CEP85L Centrosomal protein of 85 kDa-like, Homo sapiens

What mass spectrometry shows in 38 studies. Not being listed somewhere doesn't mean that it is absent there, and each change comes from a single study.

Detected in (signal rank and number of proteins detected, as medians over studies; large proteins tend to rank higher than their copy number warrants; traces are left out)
• SEM cells: #610 of 8100 (1 study)
• prostate cancer cells: #950 of 9600 (1 study)
• intestinal organoid monolayers (Homo sapiens with microbial community): #860 of 6300 (1 study)
• intestinal organoid monolayers: #970 of 6300 (1 study)
• pancreatic cancer cells: #1100 of 6300 (1 study)
• VL-17A cells: #1100 of 6100 (1 study)
• thyroid: #850 of 2000 (2 studies, 800 to 900)
• exocrine pancreas: #2200 of 6700 (1 study)
• heart left ventricle: #1600 of 2500 (1 study)
• adrenal gland: #2800 of 6900 (2 studies, 2000 to 3600)
• MEG-01 cells: #3400 of 7400 (1 study)
• T-ALL cells: #3500 of 7500 (1 study)
• pancreatic islets: #3400 of 6900 (1 study)
• BeWo b30 cells: #2600 of 4000 (1 study)
• mesenchymal stem cells: #3600 of 6300 (1 study)
• BT-549 cells: #4100 of 7500 (1 study)
• GAMG cells: #4100 of 7400 (1 study)
• A375R cells: #3600 of 5600 (1 study)
• Jurkat cells: #4600 of 7700 (1 study)
• PC-3 cells: #4600 of 7200 (2 studies, 4400 to 4800)
• umbilical vein endothelial cells: #4400 of 6500 (1 study)
• K562 cells: #5300 of 8100 (1 study)
• HEK293 cells: #5400 of 8200 (2 studies, 5100 to 5600)
• RKO cells: #5100 of 7400 (1 study)
• PSN1 cells: #5700 of 8900 (1 study)

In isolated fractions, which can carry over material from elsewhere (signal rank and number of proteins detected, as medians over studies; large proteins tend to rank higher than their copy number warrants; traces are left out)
• KE-37 cells, centrosomes: #300 of 3000 (1 study)

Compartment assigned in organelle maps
• centrosome: HEK293 cells

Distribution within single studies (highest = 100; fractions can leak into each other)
• CCRF-HSB-2 cells 100, DND-41 cells 99, ALL-SIL cells 84, MOLT-4 cells 83, down to NALL-1 cells 19

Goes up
• MLN4924 (2 µM, 24 h) vs DMSO [human HEK293T cells]: 1.8-fold (n=3)
• 8 uM Bortezomib (4 h) vs untreated, proliferative cells [human IMR90 lung fibroblasts]: 2.4-fold (n=4)
• day 14 of neuronal differentiation vs undifferentiated iPSCs [human KOLF2.1J iPSCs differentiated into neurons in culture]: 1.6-fold (n=5)

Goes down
• cysteine-free medium vs complete medium (24 h) [human HEK293T cells]: 2-fold (n=4)
• induced hepatocytes vs iPSCs, both control [induced hepatocytes differentiated from human iPSCs in culture vs human induced pluripotent stem cells]: quantified only in iPSC control (n=5)
• Ngn2-induced neurons (18 days) vs hiPSCs [human hiPSC-derived Ngn2-induced neurons vs human hiPSCs]: 50-fold (n=2)
• compound T (48 h) vs DMSO [human LNCaP cells]: 1.5-fold (n=3)
• RMC-7977 (168 h) vs DMSO [human PANC-1 pancreatic cancer cells]: 2.1-fold (n=3)
• compound T (48 h) vs DMSO [human PC3 cells]: 2.8-fold (n=3)

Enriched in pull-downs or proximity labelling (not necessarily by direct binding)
• PSMA4-miniTurbo pull-down vs miniTurbo-only control pull-down, both untreated [streptavidin pull-downs of biotinylated proteins from human HEK293 (Flp-In T-REx) cells expressing PSMA4-miniTurbo vs streptavidin pull-downs of biotinylated proteins from human HEK293 (Flp-In T-REx) cells expressing miniTurbo alone]: 2.6-fold (n=4)

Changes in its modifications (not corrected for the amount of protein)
• S11 phosphorylation (Q5SZL2): 10% serum (10 min) vs untreated [human ML-1 cells]: 10-fold higher (n=4)
• S58 phosphorylation (Q5SZL2): 10% serum (10 min) vs untreated [human MIA PaCa-2 cells]: 9.9-fold lower (n=4)
• S731 phosphorylation (Q5SZL2): SCF (30 min) vs untreated [human skin-derived mast cells cultured from skin]: 1.6-fold lower (n=3)
• S731 phosphorylation (Q5SZL2): SCF (30 min) vs untreated [human skin-derived mast cells cultured from foreskin tissue]: 1.6-fold lower (n=3)